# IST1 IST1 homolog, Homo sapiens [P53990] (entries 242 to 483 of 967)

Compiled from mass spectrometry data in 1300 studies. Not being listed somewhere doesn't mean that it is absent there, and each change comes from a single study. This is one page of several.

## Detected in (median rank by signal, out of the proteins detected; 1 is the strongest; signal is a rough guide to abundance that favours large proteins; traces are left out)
• LX-2 cells [#1700 of 7300 (2 studies, 1300 to 2100)]
• jejunal mucosa [#1600 of 6400 (1 study)]
• temporal cortex [#1400 of 4800 (2 studies)]
• intrahepatic cholangiocarcinoma cell lines [#1000 of 2700 (1 study)]
• ventricular zone [#1000 of 2600 (1 study)]
• WM239A cells [#1700 of 7200 (1 study)]
• mitral valve [#1100 of 3000 (1 study)]
• JeKo-1 cells [#1500 of 5500 (1 study)]
• BEAS-2B cells [#1400 of 5100 (2 studies, 1100 to 1700)]
• A549 cells (Homo sapiens with Severe acute respiratory syndrome coronavirus 2) [#1300 of 4100 (4 studies, 1000 to 1500)]
• MM.1S cells [#1500 of 5600 (8 studies, middle half 1400 to 2200)]
• A549 cells (Homo sapiens with Influenza A virus) [#1700 of 7100 (4 studies, 960 to 2400)]
• SK-MEL-239 cells [#1400 of 4700 (1 study)]
• glomeruli [#1300 of 4000 (2 studies, 1000 to 1500)]
• distal colon [#800 of 1600 (1 study)]
• SK-MEL-2 cells [#1600 of 6600 (1 study)]
• esophagus [#1500 of 5800 (3 studies, 1100 to 1800)]
• pancreatic cancer cells [#1600 of 6300 (3 studies, 1400 to 1900)]
• proximal colon [#800 of 1600 (1 study)]
• coronary artery endothelial cells [#1400 of 4700 (3 studies, 1200 to 1500)]
• cortical plate [#1000 of 2600 (1 study)]
• U2OS cells [#1400 of 5000 (19 studies, middle half 990 to 1600)]
• white matter [#1200 of 3600 (3 studies, 910 to 1700)]
• cerebral cortex [#1500 of 5500 (5 studies, 1400 to 2100)]
• bone marrow plasma cells [#1400 of 4900 (2 studies)]
• aortic endothelial cells [#1600 of 6100 (2 studies)]
• subcutaneous adipose tissue [#1400 of 4800 (2 studies, 1300 to 1600)]
• activated CD4+ T cells [#1200 of 3400 (1 study)]
• QBI-293 cells [#1700 of 7000 (1 study)]
• high-grade glioma [#1400 of 4600 (1 study)]
• MDA-MB-415 cells [#1300 of 4000 (1 study)]
• LP-1 cells [#1900 of 8100 (1 study)]
• liver spheroids [#1600 of 5900 (1 study)]
• bone marrow stromal cells [#1100 of 2800 (2 studies)]
• SK-N-BE(2) cells [#1700 of 6600 (2 studies, 930 to 2400)]
• stem cell-derived cerebral organoids [#1500 of 5600 (1 study)]
• ocular surface [#830 of 1600 (1 study)]
• THP-1 cells [#1400 of 4800 (17 studies, middle half 1300 to 1600)]
• urothelial cells [#1800 of 7500 (1 study)]
• osteoblasts [#1800 of 7100 (1 study)]
• HAP1 cells [#1800 of 7100 (10 studies, middle half 1400 to 2100)]
• LPS141 cells [#1700 of 6600 (1 study)]
• cancer-associated fibroblasts [#1700 of 6700 (2 studies, 1300 to 2200)]
• urothelial cells (Homo sapiens with BK polyomavirus) [#1800 of 7500 (1 study)]
• giant cell tumor of bone cells [#1800 of 7000 (1 study)]
• differentiated neurons [#1200 of 3200 (1 study)]
• midbrain organoids [#1400 of 4400 (2 studies, 1300 to 1500)]
• brain [#1400 of 4700 (5 studies, 930 to 2000)]
• skin organoid epidermis [#1800 of 7100 (1 study)]
• Burkitt lymphoma tumor [#1500 of 4900 (1 study)]
• sperm [#1400 of 4500 (6 studies, 1000 to 2600)]
• osteosarcoma cells [#1800 of 7100 (1 study)]
• iPSC-derived cardiac cells [#1800 of 6800 (1 study)]
• iPSC-derived neurons [#1700 of 6800 (6 studies, 1100 to 2900)]
• bone marrow mesenchymal progenitor cells [#1200 of 3500 (1 study)]
• carotid atherosclerotic plaque [#1200 of 3000 (2 studies, 880 to 1500)]
• Jurkat cells [#1600 of 5900 (18 studies, middle half 1300 to 2400)]
• ARPE-19 cells [#1700 of 6600 (2 studies, 1600 to 1900)]
• frontal cortex [#1400 of 4100 (3 studies, 860 to 1500)]
• circulating osteoprogenitor cells [#1100 of 2900 (1 study)]
• pancreas [#1500 of 4500 (5 studies, 1100 to 1800)]
• breast tumor [#1500 of 4600 (5 studies, 1100 to 2900)]
• entorhinal cortex [#1500 of 4800 (1 study)]
• kidney [#1200 of 3200 (7 studies, 920 to 1700)]
• proximal tubular epithelial cells [#1700 of 6400 (1 study)]
• RPMI-8226 cells [#1700 of 6200 (2 studies, 1300 to 2200)]
• ascending colon [#1000 of 2300 (1 study)]
• sputum [#1100 of 2600 (1 study)]
• fibroblastic foci [#970 of 2000 (2 studies, 820 to 1100)]
• MKL-1 cells (Homo sapiens with Merkel cell polyomavirus) [#1400 of 3900 (1 study)]
• NBL-S cells [#1400 of 3900 (1 study)]
• perirhinal cortex [#1500 of 4900 (1 study)]
• NCI-H1568 cells [#1900 of 7200 (1 study)]
• OV231 cells [#1900 of 7200 (1 study)]
• colorectal adenoma [#1600 of 5200 (2 studies, 1200 to 2000)]
• Kasumi-1 cells [#1600 of 5000 (2 studies, 1100 to 2000)]
• podocytes [#1200 of 2900 (1 study)]
• adrenal gland [#1800 of 6300 (3 studies, 1200 to 2300)]
• A549-ACE2 cells (Homo sapiens with Severe acute respiratory syndrome coronavirus 2) [#1700 of 5700 (3 studies, 1000 to 2900)]
• SW480 cells [#1800 of 6500 (9 studies, middle half 1700 to 2300)]
• gingival crevicular fluid (Homo sapiens with microbial community) [#1100 of 2500 (1 study)]
• iPSC-derived midbrain progenitor cells [#1800 of 6700 (1 study)]
• HT-29 cells [#1900 of 7100 (6 studies, 1500 to 2400)]
• CD8+ T cells [#1100 of 2600 (3 studies, 570 to 1600)]
• gastric cancer cell lines [#1900 of 7500 (1 study)]
• placenta barrier model [#1900 of 7000 (1 study)]
• Huh7 cells (Homo sapiens with Severe acute respiratory syndrome coronavirus 2) [#1700 of 5900 (2 studies, 1300 to 2100)]
• placental villi (Homo sapiens with Zika virus) [#1300 of 3200 (1 study)]
• vertebra [#1700 of 5700 (1 study)]
• hTERT RPE-1 cells [#1900 of 7100 (3 studies, 1600 to 1900)]
• articular chondrocytes [#1900 of 7200 (1 study)]
• peripheral blood leukemia cells [#1700 of 5600 (3 studies, 1700 to 2100)]
• hippocampal graft (Homo sapiens with Mus musculus) [#2000 of 7600 (1 study)]
• NB1 cells [#2100 of 8300 (2 studies, 1600 to 2600)]
• PC-3 cells [#1800 of 6600 (8 studies, middle half 1600 to 2100)]
• Ishikawa cells [#1700 of 5400 (2 studies, 1300 to 2000)]
• jejunal enteroids [#1900 of 6700 (1 study)]
• AGS cells [#1600 of 5300 (3 studies, 1600 to 1800)]
• 2-cell embryo [#1800 of 6100 (1 study)]
• urinary bladder [#1500 of 4600 (1 study)]
• U251 cells [#1700 of 5400 (3 studies, 770 to 2100)]
• duodenum [#880 of 1500 (1 study)]
• prostate [#1200 of 2500 (3 studies, 940 to 1600)]
• ovarian clear cell carcinoma cells [#1800 of 6100 (1 study)]
• thymus [#1300 of 3100 (1 study)]
• GSC456 glioblastoma stem cells [#1900 of 7000 (1 study)]
• myotubes [#1200 of 2500 (3 studies, 1100 to 1500)]
• cholangiocytes [#2000 of 7500 (1 study)]
• monocyte-derived dendritic cells [#1100 of 2100 (1 study)]
• Capan-2 cells [#1400 of 3600 (2 studies, 1100 to 1600)]
• Panc-1 cells [#1800 of 6200 (6 studies, 1400 to 1900)]
• HMEC-1 cells [#1300 of 3300 (1 study)]
• AML blasts [#1600 of 5000 (1 study)]
• LGG275 astrocytoma cells [#1700 of 5300 (1 study)]
• coronary artery smooth muscle cells [#1400 of 3600 (2 studies, 1200 to 1600)]
• OE19 cells [#1300 of 3200 (1 study)]
• A549-ACE2 cells [#1700 of 5700 (3 studies, 880 to 2600)]
• CD34+ bone marrow cells [#1500 of 4100 (1 study)]
• BxPC-3 cells [#1300 of 3400 (2 studies, 1300 to 1400)]
• bone marrow reticulocytes [#970 of 1700 (1 study)]
• dermal lymphatic endothelial cells [#1600 of 4600 (1 study)]
• SaOS-2 cells [#1900 of 7000 (1 study)]
• synovial fibroblasts [#1500 of 4100 (2 studies, 890 to 2100)]
• HFFF-TERT fibroblasts (Homo sapiens with Human betaherpesvirus 5) [#2000 of 7000 (2 studies, 1300 to 2600)]
• brain microvascular endothelial cells [#1600 of 4900 (5 studies, 1100 to 1900)]
• skull [#1700 of 5100 (1 study)]
• H441 cells [#2000 of 7600 (3 studies, 2000 to 2400)]
• sensorimotor cortex [#1300 of 3200 (1 study)]
• kidney tubules [#1600 of 5000 (1 study)]
• 2102Ep cells [#1300 of 3200 (1 study)]
• A2780 cells [#2000 of 7300 (3 studies, 1600 to 2100)]
• THP-1 cells (Homo sapiens with Mycobacterium marinum) [#1300 of 3100 (1 study)]
• melanoma tumor [#1200 of 2700 (1 study)]
• PNT1A cells [#1700 of 5300 (1 study)]
• VCaP cells [#1900 of 6300 (2 studies, 1600 to 2100)]
• fibroblasts [#1900 of 6800 (5 studies, 1600 to 2800)]
• intestine [#1200 of 2400 (2 studies, 630 to 1700)]
• RKO cells [#1800 of 5600 (8 studies, middle half 1600 to 2000)]
• JSQ-3 cells [#1400 of 3300 (1 study)]
• Huh1 cells [#1800 of 5900 (2 studies, 1700 to 2000)]
• embryoid bodies [#2000 of 7200 (1 study)]
• BT40 cells [#1600 of 4600 (1 study)]
• pluripotent stem cell-derived neurons [#1500 of 4100 (1 study)]
• pancreatic islets [#1600 of 4700 (3 studies, 1300 to 1900)]
• SW1463 cells [#2200 of 8600 (1 study)]
• ChiPS4 cells [#1500 of 3900 (1 study)]
• pericytes [#1900 of 6500 (1 study)]
• placental villi [#1400 of 3200 (1 study)]
• SCC61 cells [#1400 of 3300 (1 study)]
• QH cells [#1400 of 3500 (1 study)]
• glomerulus [#1000 of 1900 (3 studies, 1000 to 1200)]
• HCT116 cells [#1800 of 5400 (31 studies, middle half 1600 to 2000)]
• organotypic epidermis [#2000 of 6700 (1 study)]
• infrarenal aorta [#1200 of 2300 (1 study)]
• mature scar [#900 of 1400 (1 study)]
• low-density neutrophils [#1400 of 3200 (1 study)]
• occipital artery [#1600 of 4200 (1 study)]
• pancreatic cancer cell lines [#1400 of 3500 (1 study)]
• T cells [#1500 of 3700 (7 studies, 700 to 2500)]
• SK-OV-3 cells [#1600 of 4400 (4 studies, 1100 to 2000)]
• iPS cells [#1400 of 3400 (5 studies, 1000 to 1500)]
• skin fibroblasts [#1500 of 4100 (7 studies, 1300 to 2000)]
• SW480 and SW620 cells [#1500 of 3700 (1 study)]
• SK-MEL-28 cells [#2500 of 11000 (1 study)]
• imBMEP-A cells [#1400 of 3500 (1 study)]
• pericytes (Homo sapiens with Severe acute respiratory syndrome coronavirus 2) [#2000 of 6500 (1 study)]
• 293T cells [#2100 of 7600 (1 study)]
• CD8+ T cell clones [#1300 of 2800 (1 study)]
• 293T cells (Homo sapiens with Severe acute respiratory syndrome coronavirus 2) [#2100 of 7600 (1 study)]
• bone marrow mesenchymal stem cells [#1800 of 5500 (2 studies, 1700 to 1900)]
• PeTa cells [#1500 of 3700 (1 study)]
• breast [#1900 of 5900 (3 studies, 1200 to 2000)]
• bladder cancer cell lines [#1700 of 4900 (1 study)]
• rectal cancer [#1500 of 4000 (1 study)]
• umbilical cord blood [#1100 of 2200 (1 study)]
• KMS-34 cells [#1700 of 4700 (1 study)]
• lung tumor [#1800 of 5700 (4 studies, 1500 to 2700)]
• adipocytes [#1500 of 3700 (2 studies, 1400 to 1600)]
• keratinocytes [#1600 of 4100 (6 studies, 1300 to 1900)]
• NLF cells [#1500 of 3600 (1 study)]
• LNCaP cells [#1900 of 6000 (7 studies, 1500 to 2900)]
• RD cells [#2200 of 7700 (2 studies, 2000 to 2300)]
• MRC-5 cells [#1700 of 4700 (2 studies, 1400 to 2000)]
• T24 cells [#1900 of 5700 (3 studies, 1700 to 1900)]
• IMR-90 cells [#2100 of 7500 (1 study)]
• pancreatic tumor stroma [#1100 of 1900 (1 study)]
• middle temporal gyrus [#1400 of 3200 (1 study)]
• K029A cells [#2000 of 6600 (1 study)]
• epidermis of skin equivalent [#1500 of 3700 (1 study)]
• mesenchymal stem cells [#1800 of 5100 (4 studies, 1700 to 2900)]
• HUVEC-CS cells [#1900 of 5900 (1 study)]
• pericytes (Homo sapiens with Human immunodeficiency virus 1 with Severe acute respiratory syndrome coronavirus 2) [#2000 of 6500 (1 study)]
• temporal artery [#1600 of 4200 (1 study)]
• thyroid [#1100 of 2000 (2 studies, 1100 to 1200)]
• exocrine pancreas [#1900 of 5800 (2 studies, 1800 to 2100)]
• cultured cancer cells [#2300 of 8300 (1 study)]
• iris [#1300 of 2800 (1 study)]
• HPAF-II cells [#1800 of 4900 (1 study)]
• umbilical vein endothelial cells [#1800 of 5400 (5 studies, 1100 to 2300)]
• K562 cells [#2000 of 6000 (20 studies, middle half 1600 to 2400)]
• H1299 cells [#2200 of 7300 (3 studies, 660 to 2400)]
• KBM-7 cells [#2200 of 7500 (1 study)]
• lung alveoli [#1000 of 1700 (1 study)]
• nasal epithelium ALI culture [#1700 of 4300 (1 study)]
• amnion [#1200 of 2100 (1 study)]
• ovarian carcinoma [#1700 of 4400 (1 study)]
• internal thoracic artery endothelial cells [#1400 of 3000 (1 study)]
• cardiac organoids [#1800 of 5200 (2 studies, 1600 to 2100)]
• OCI cells [#1400 of 2900 (1 study)]
• colon mucosa [#1600 of 3700 (4 studies, 1100 to 2000)]
• HFFF2 cells [#2100 of 6700 (1 study)]
• granulosa cells [#1600 of 4000 (4 studies, 1200 to 2600)]
• HFFF-TERT fibroblasts (Homo sapiens with human cytomegalovirus) [#2000 of 5800 (1 study)]
• BT-549 cells [#2000 of 5900 (4 studies, 1500 to 2500)]
• tonsil [#1800 of 5000 (1 study)]
• interventricular septum [#1900 of 5400 (1 study)]
• SUM159PT cells [#1900 of 5600 (4 studies, 1500 to 2400)]
• MKN45 cells [#1300 of 2400 (1 study)]
• macrophages [#1600 of 3600 (2 studies, 1500 to 1600)]
• LN-18 cells [#1200 of 2300 (1 study)]
• T-REx-293 cells [#2200 of 7100 (2 studies, 2100 to 2300)]
• EOL-1 cells [#2000 of 5900 (1 study)]
• femoral artery [#1600 of 3600 (1 study)]
• bronchial epithelial cells (Homo sapiens with Severe acute respiratory syndrome coronavirus 2) [#1900 of 5400 (1 study)]
• gastric tumor tissue immune cells [#1100 of 1600 (1 study)]
• honeycomb cyst airway [#1500 of 3500 (1 study)]
• WaGa cells (Homo sapiens with Merkel cell polyomavirus) [#1700 of 4200 (1 study)]
• oral squamous cell carcinoma tissue [#1100 of 1700 (1 study)]
• HCC1937 cells [#1700 of 4100 (1 study)]
• kidney organoids [#1600 of 3800 (2 studies, 1200 to 2000)]
• DKFZ-BT40 cells [#2000 of 5600 (1 study)]
• T47D cells [#1700 of 4300 (8 studies, middle half 1500 to 2100)]
• liver [#1800 of 4700 (19 studies, middle half 1500 to 2200)]
• BE(2)-C cells [#1900 of 5400 (2 studies, 1600 to 2300)]
• 1321N1 cells [#2700 of 11000 (1 study)]
• myoblasts [#1400 of 2700 (2 studies, 1200 to 1500)]
• DLD-1 cells [#1600 of 3800 (9 studies, middle half 1500 to 1800)]
• BJ-5ta cells [#2100 of 6400 (1 study)]
• dermal microvascular endothelial cells [#2200 of 6700 (2 studies, 1400 to 2900)]
• nasal epithelium ALI culture (Homo sapiens with Severe acute respiratory syndrome coronavirus 2) [#1700 of 4300 (1 study)]
• HPNE cells [#1900 of 4900 (1 study)]
• SET-2 cells [#2000 of 5900 (1 study)]